ROT1 Protein ROT1, Saccharomyces cerevisiae

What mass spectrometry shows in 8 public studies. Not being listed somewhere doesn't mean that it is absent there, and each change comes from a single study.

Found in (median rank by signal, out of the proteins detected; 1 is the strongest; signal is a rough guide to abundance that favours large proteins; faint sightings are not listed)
- cultured cells | rank 2100 of 4100 (5 studies, 1100 to 3000)

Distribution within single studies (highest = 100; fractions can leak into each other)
- fractions of cultured cells: 100 kDa filter retentate 100, 50 kDa filter retentate 83, 30 kDa filter retentate 24

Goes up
- tunicamycin (4 h) vs untreated — wild-type Saccharomyces cerevisiae cells grown in SCD medium — 2.4× (n=4)
- 8 mM DTT (2 h) vs untreated — whole-cell homogenate of Saccharomyces cerevisiae (strain SSY122) cells grown in SCD medium — 1.6× (n=3)
- 2 ug/ml tunicamycin (3 h) vs untreated — whole-cell homogenate of Saccharomyces cerevisiae (strain SSY122) cells grown in SCD medium — 2.3× (n=3)